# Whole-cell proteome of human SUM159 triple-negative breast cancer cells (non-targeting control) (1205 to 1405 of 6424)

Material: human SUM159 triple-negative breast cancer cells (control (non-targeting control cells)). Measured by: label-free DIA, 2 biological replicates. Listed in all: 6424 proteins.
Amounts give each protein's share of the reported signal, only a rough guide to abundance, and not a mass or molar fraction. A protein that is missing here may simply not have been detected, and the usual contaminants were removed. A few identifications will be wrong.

{"Rank": 1205, "Gene name": "SNTB2", "Amount (ppm)": 110}
{"Rank": 1206, "Gene name": "CDC42EP4", "Amount (ppm)": 110}
{"Rank": 1207, "Gene name": "NUBP2", "Amount (ppm)": 110}
{"Rank": 1208, "Gene name": "RRM2", "Amount (ppm)": 110}
{"Rank": 1209, "Gene name": "CCDC6", "Amount (ppm)": 110}
{"Rank": 1210, "Gene name": "MPST", "Amount (ppm)": 110}
{"Rank": 1211, "Gene name": "KRR1", "Amount (ppm)": 110}
{"Rank": 1212, "Gene name": "GRHPR", "Amount (ppm)": 110}
{"Rank": 1213, "Gene name": "FLII", "Amount (ppm)": 100}
{"Rank": 1214, "Gene name": "PSMD5", "Amount (ppm)": 100}
{"Rank": 1215, "Gene name": "MRPS17", "Amount (ppm)": 100}
{"Rank": 1216, "Gene name": "PEPD", "Amount (ppm)": 100}
{"Rank": 1217, "Gene name": "STUB1", "Amount (ppm)": 100}
{"Rank": 1218, "Gene name": "SPATS2L", "Amount (ppm)": 100}
{"Rank": 1219, "Gene name": "SP100", "Amount (ppm)": 100}
{"Rank": 1220, "Gene name": "WDR4", "Amount (ppm)": 100}
{"Rank": 1221, "Gene name": "GBF1", "Amount (ppm)": 100}
{"Rank": 1222, "Gene name": "SETD3", "Amount (ppm)": 100}
{"Rank": 1223, "Gene name": "FOXK1", "Amount (ppm)": 100}
{"Rank": 1224, "Gene name": "SAR1B", "Amount (ppm)": 100}
{"Rank": 1225, "Gene name": "SERPINB1", "Amount (ppm)": 100}
{"Rank": 1226, "Gene name": "SLC25A5", "Amount (ppm)": 100}
{"Rank": 1227, "Gene name": "USP15", "Amount (ppm)": 100}
{"Rank": 1228, "Gene name": "NUP54", "Amount (ppm)": 100}
{"Rank": 1229, "Gene name": "CPOX", "Amount (ppm)": 100}
{"Rank": 1230, "Gene name": "STAU1", "Amount (ppm)": 100}
{"Rank": 1231, "Gene name": "RRP8", "Amount (ppm)": 100}
{"Rank": 1232, "Gene name": "AHCYL1", "Amount (ppm)": 100}
{"Rank": 1233, "Gene name": "SNRNP27", "Amount (ppm)": 100}
{"Rank": 1234, "Gene name": "RPL36AL", "Amount (ppm)": 100}
{"Rank": 1235, "Gene name": "FERMT2", "Amount (ppm)": 100}
{"Rank": 1236, "Gene name": "DCTN1", "Amount (ppm)": 100}
{"Rank": 1237, "Gene name": "LANCL1", "Amount (ppm)": 100}
{"Rank": 1238, "Gene name": "GNL2", "Amount (ppm)": 100}
{"Rank": 1239, "Gene name": "ETHE1", "Amount (ppm)": 100}
{"Rank": 1240, "Gene name": "IDH3A", "Amount (ppm)": 100}
{"Rank": 1241, "Gene name": "CASP1", "Amount (ppm)": 100}
{"Rank": 1242, "Gene name": "ERP44", "Amount (ppm)": 100}
{"Rank": 1243, "Gene name": "UCHL3", "Amount (ppm)": 100}
{"Rank": 1244, "Gene name": "CMPK1", "Amount (ppm)": 100}
{"Rank": 1245, "Gene name": "STT3B", "Amount (ppm)": 100}
{"Rank": 1246, "Gene name": "WTAP", "Amount (ppm)": 100}
{"Rank": 1247, "Gene name": "RMDN3", "Amount (ppm)": 100}
{"Rank": 1248, "Gene name": "PLD3", "Amount (ppm)": 100}
{"Rank": 1249, "Gene name": "DIS3", "Amount (ppm)": 100}
{"Rank": 1250, "Gene name": "EIF2D", "Amount (ppm)": 100}
{"Rank": 1251, "Gene name": "WDR33", "Amount (ppm)": 100}
{"Rank": 1252, "Gene name": "HPCAL1", "Amount (ppm)": 100}
{"Rank": 1253, "Gene name": "CCDC50", "Amount (ppm)": 100}
{"Rank": 1254, "Gene name": "MYOF", "Amount (ppm)": 100}
{"Rank": 1255, "Gene name": "NDUFS3", "Amount (ppm)": 100}
{"Rank": 1256, "Gene name": "UHRF1", "Amount (ppm)": 100}
{"Rank": 1257, "Gene name": "RAB21", "Amount (ppm)": 100}
{"Rank": 1258, "Gene name": "SEC24D", "Amount (ppm)": 100}
{"Rank": 1259, "Gene name": "PYCR2", "Amount (ppm)": 100}
{"Rank": 1260, "Gene name": "PRPF3", "Amount (ppm)": 100}
{"Rank": 1261, "Gene name": "FKBP9", "Amount (ppm)": 100}
{"Rank": 1262, "Gene name": "UTP4", "Amount (ppm)": 100}
{"Rank": 1263, "Gene name": "DRG1", "Amount (ppm)": 100}
{"Rank": 1264, "Gene name": "GMPR2", "Amount (ppm)": 100}
{"Rank": 1265, "Gene name": "PRPF38A", "Amount (ppm)": 100}
{"Rank": 1266, "Gene name": "GET4", "Amount (ppm)": 100}
{"Rank": 1267, "Gene name": "EXOSC6", "Amount (ppm)": 100}
{"Rank": 1268, "Gene name": "EHD2", "Amount (ppm)": 100}
{"Rank": 1269, "Gene name": "COPS5", "Amount (ppm)": 100}
{"Rank": 1270, "Gene name": "CFAP20", "Amount (ppm)": 99}
{"Rank": 1271, "Gene name": "RTRAF", "Amount (ppm)": 99}
{"Rank": 1272, "Gene name": "HNRNPH2", "Amount (ppm)": 99}
{"Rank": 1273, "Gene name": "SURF4", "Amount (ppm)": 99}
{"Rank": 1274, "Gene name": "CTSC", "Amount (ppm)": 99}
{"Rank": 1275, "Gene name": "PELP1", "Amount (ppm)": 99}
{"Rank": 1276, "Gene name": "ELAC2", "Amount (ppm)": 99}
{"Rank": 1277, "Gene name": "GSDMD", "Amount (ppm)": 99}
{"Rank": 1278, "Gene name": "DECR1", "Amount (ppm)": 99}
{"Rank": 1279, "Gene name": "MARCKSL1", "Amount (ppm)": 99}
{"Rank": 1280, "Gene name": "FXR1", "Amount (ppm)": 98}
{"Rank": 1281, "Gene name": "PDE12", "Amount (ppm)": 98}
{"Rank": 1282, "Gene name": "ANXA7", "Amount (ppm)": 98}
{"Rank": 1283, "Gene name": "GNAI2", "Amount (ppm)": 98}
{"Rank": 1284, "Gene name": "CHCHD3", "Amount (ppm)": 98}
{"Rank": 1285, "Gene name": "ADRM1", "Amount (ppm)": 98}
{"Rank": 1286, "Gene name": "GPX1", "Amount (ppm)": 98}
{"Rank": 1287, "Gene name": "PTK2", "Amount (ppm)": 97}
{"Rank": 1288, "Gene name": "TIMM8B", "Amount (ppm)": 97}
{"Rank": 1289, "Gene name": "CASP8", "Amount (ppm)": 97}
{"Rank": 1290, "Gene name": "UBTF", "Amount (ppm)": 97}
{"Rank": 1291, "Gene name": "SDHB", "Amount (ppm)": 97}
{"Rank": 1292, "Gene name": "UQCRC2", "Amount (ppm)": 97}
{"Rank": 1293, "Gene name": "SLC4A1AP", "Amount (ppm)": 97}
{"Rank": 1294, "Gene name": "NPC2", "Amount (ppm)": 97}
{"Rank": 1295, "Gene name": "EIF2S3/EIF2S3B", "Amount (ppm)": 97}
{"Rank": 1296, "Gene name": "DCUN1D1", "Amount (ppm)": 97}
{"Rank": 1297, "Gene name": "UTP20", "Amount (ppm)": 97}
{"Rank": 1298, "Gene name": "H1-10", "Amount (ppm)": 97}
{"Rank": 1299, "Gene name": "FOSL2", "Amount (ppm)": 96}
{"Rank": 1300, "Gene name": "SARM1", "Amount (ppm)": 96}
{"Rank": 1301, "Gene name": "DNTTIP1", "Amount (ppm)": 96}
{"Rank": 1302, "Gene name": "SCAF8", "Amount (ppm)": 96}
{"Rank": 1303, "Gene name": "SAMHD1", "Amount (ppm)": 96}
{"Rank": 1304, "Gene name": "SLC35B2", "Amount (ppm)": 96}
{"Rank": 1305, "Gene name": "CLPB", "Amount (ppm)": 96}
{"Rank": 1306, "Gene name": "NRAS", "Amount (ppm)": 95}
{"Rank": 1307, "Gene name": "APEX1", "Amount (ppm)": 95}
{"Rank": 1308, "Gene name": "RO60", "Amount (ppm)": 95}
{"Rank": 1309, "Gene name": "POLR2H", "Amount (ppm)": 95}
{"Rank": 1310, "Gene name": "TUBB2A", "Amount (ppm)": 95}
{"Rank": 1311, "Gene name": "TMEM165", "Amount (ppm)": 95}
{"Rank": 1312, "Gene name": "PDCD2L", "Amount (ppm)": 95}
{"Rank": 1313, "Gene name": "PPFIBP1", "Amount (ppm)": 95}
{"Rank": 1314, "Gene name": "CARM1", "Amount (ppm)": 95}
{"Rank": 1315, "Gene name": "HMGB1", "Amount (ppm)": 95}
{"Rank": 1316, "Gene name": "VAPB", "Amount (ppm)": 95}
{"Rank": 1317, "Gene name": "CD2BP2", "Amount (ppm)": 95}
{"Rank": 1318, "Gene name": "UCK2", "Amount (ppm)": 95}
{"Rank": 1319, "Gene name": "NELFCD", "Amount (ppm)": 94}
{"Rank": 1320, "Gene name": "DPM1", "Amount (ppm)": 94}
{"Rank": 1321, "Gene name": "GYS1", "Amount (ppm)": 94}
{"Rank": 1322, "Gene name": "RMDN1", "Amount (ppm)": 94}
{"Rank": 1323, "Gene name": "XPO7", "Amount (ppm)": 94}
{"Rank": 1324, "Gene name": "MAPK1", "Amount (ppm)": 94}
{"Rank": 1325, "Gene name": "UROD", "Amount (ppm)": 94}
{"Rank": 1326, "Gene name": "GTF3C1", "Amount (ppm)": 94}
{"Rank": 1327, "Gene name": "MTX2", "Amount (ppm)": 94}
{"Rank": 1328, "Gene name": "ABLIM3", "Amount (ppm)": 94}
{"Rank": 1329, "Gene name": "POR", "Amount (ppm)": 94}
{"Rank": 1330, "Gene name": "RPL15", "Amount (ppm)": 94}
{"Rank": 1331, "Gene name": "ECI1", "Amount (ppm)": 94}
{"Rank": 1332, "Gene name": "NOL10", "Amount (ppm)": 94}
{"Rank": 1333, "Gene name": "SWAP70", "Amount (ppm)": 94}
{"Rank": 1334, "Gene name": "RPS27", "Amount (ppm)": 94}
{"Rank": 1335, "Gene name": "SRSF11", "Amount (ppm)": 93}
{"Rank": 1336, "Gene name": "GPKOW", "Amount (ppm)": 93}
{"Rank": 1337, "Gene name": "HEXA", "Amount (ppm)": 93}
{"Rank": 1338, "Gene name": "GGCT", "Amount (ppm)": 93}
{"Rank": 1339, "Gene name": "GFPT2", "Amount (ppm)": 93}
{"Rank": 1340, "Gene name": "AMPD2", "Amount (ppm)": 93}
{"Rank": 1341, "Gene name": "SSU72", "Amount (ppm)": 93}
{"Rank": 1342, "Gene name": "OSBPL9", "Amount (ppm)": 93}
{"Rank": 1343, "Gene name": "FARSB", "Amount (ppm)": 92}
{"Rank": 1344, "Gene name": "SRPRA", "Amount (ppm)": 92}
{"Rank": 1345, "Gene name": "NSDHL", "Amount (ppm)": 92}
{"Rank": 1346, "Gene name": "PDHB", "Amount (ppm)": 92}
{"Rank": 1347, "Gene name": "PAPSS1", "Amount (ppm)": 92}
{"Rank": 1348, "Gene name": "MACF1", "Amount (ppm)": 92}
{"Rank": 1349, "Gene name": "PPME1", "Amount (ppm)": 92}
{"Rank": 1350, "Gene name": "PPP3CB", "Amount (ppm)": 92}
{"Rank": 1351, "Gene name": "NGDN", "Amount (ppm)": 92}
{"Rank": 1352, "Gene name": "AAAS", "Amount (ppm)": 92}
{"Rank": 1353, "Gene name": "RELA", "Amount (ppm)": 92}
{"Rank": 1354, "Gene name": "HBS1L", "Amount (ppm)": 92}
{"Rank": 1355, "Gene name": "MYCBP", "Amount (ppm)": 92}
{"Rank": 1356, "Gene name": "GNPNAT1", "Amount (ppm)": 91}
{"Rank": 1357, "Gene name": "SEPTIN10", "Amount (ppm)": 91}
{"Rank": 1358, "Gene name": "CIAO1", "Amount (ppm)": 91}
{"Rank": 1359, "Gene name": "ILKAP", "Amount (ppm)": 91}
{"Rank": 1360, "Gene name": "POLR2G", "Amount (ppm)": 91}
{"Rank": 1361, "Gene name": "SH3BGRL", "Amount (ppm)": 91}
{"Rank": 1362, "Gene name": "MSH2", "Amount (ppm)": 91}
{"Rank": 1363, "Gene name": "LSG1", "Amount (ppm)": 91}
{"Rank": 1364, "Gene name": "DDX41", "Amount (ppm)": 91}
{"Rank": 1365, "Gene name": "GRWD1", "Amount (ppm)": 91}
{"Rank": 1366, "Gene name": "MAGOH", "Amount (ppm)": 90}
{"Rank": 1367, "Gene name": "TRMT6", "Amount (ppm)": 90}
{"Rank": 1368, "Gene name": "AP3D1", "Amount (ppm)": 90}
{"Rank": 1369, "Gene name": "SMARCC2", "Amount (ppm)": 90}
{"Rank": 1370, "Gene name": "KDM2A", "Amount (ppm)": 90}
{"Rank": 1371, "Gene name": "ARID1A", "Amount (ppm)": 90}
{"Rank": 1372, "Gene name": "DHX37", "Amount (ppm)": 90}
{"Rank": 1373, "Gene name": "UTP6", "Amount (ppm)": 90}
{"Rank": 1374, "Gene name": "ATP5MF", "Amount (ppm)": 90}
{"Rank": 1375, "Gene name": "SEC16A", "Amount (ppm)": 89}
{"Rank": 1376, "Gene name": "UTP25", "Amount (ppm)": 89}
{"Rank": 1377, "Gene name": "ERAP1", "Amount (ppm)": 89}
{"Rank": 1378, "Gene name": "GPX8", "Amount (ppm)": 89}
{"Rank": 1379, "Gene name": "LUZP1", "Amount (ppm)": 89}
{"Rank": 1380, "Gene name": "RTF1", "Amount (ppm)": 89}
{"Rank": 1381, "Gene name": "NKRF", "Amount (ppm)": 89}
{"Rank": 1382, "Gene name": "OSBP", "Amount (ppm)": 89}
{"Rank": 1383, "Gene name": "GTF2F1", "Amount (ppm)": 89}
{"Rank": 1384, "Gene name": "RPN2", "Amount (ppm)": 89}
{"Rank": 1385, "Gene name": "CSNK1A1", "Amount (ppm)": 89}
{"Rank": 1386, "Gene name": "RCN3", "Amount (ppm)": 88}
{"Rank": 1387, "Gene name": "GSPT1", "Amount (ppm)": 88}
{"Rank": 1388, "Gene name": "ALDH1A1", "Amount (ppm)": 88}
{"Rank": 1389, "Gene name": "EIF2B3", "Amount (ppm)": 88}
{"Rank": 1390, "Gene name": "ATOX1", "Amount (ppm)": 88}
{"Rank": 1391, "Gene name": "UBE2E1/UBE2E3/UBE2E2", "Amount (ppm)": 88}
{"Rank": 1392, "Gene name": "NRF1", "Amount (ppm)": 88}
{"Rank": 1393, "Gene name": "PGM2", "Amount (ppm)": 87}
{"Rank": 1394, "Gene name": "PIGS", "Amount (ppm)": 87}
{"Rank": 1395, "Gene name": "LCP1", "Amount (ppm)": 87}
{"Rank": 1396, "Gene name": "ATP6V0D1", "Amount (ppm)": 87}
{"Rank": 1397, "Gene name": "HAX1", "Amount (ppm)": 87}
{"Rank": 1398, "Gene name": "DDX54", "Amount (ppm)": 87}
{"Rank": 1399, "Gene name": "FHOD1", "Amount (ppm)": 87}
{"Rank": 1400, "Gene name": "SF1", "Amount (ppm)": 87}
{"Rank": 1401, "Gene name": "POP1", "Amount (ppm)": 87}
{"Rank": 1402, "Gene name": "PPP1R13L", "Amount (ppm)": 87}
{"Rank": 1403, "Gene name": "GPHN", "Amount (ppm)": 87}
{"Rank": 1404, "Gene name": "TJP1", "Amount (ppm)": 86}
{"Rank": 1405, "Gene name": "RIF1", "Amount (ppm)": 86}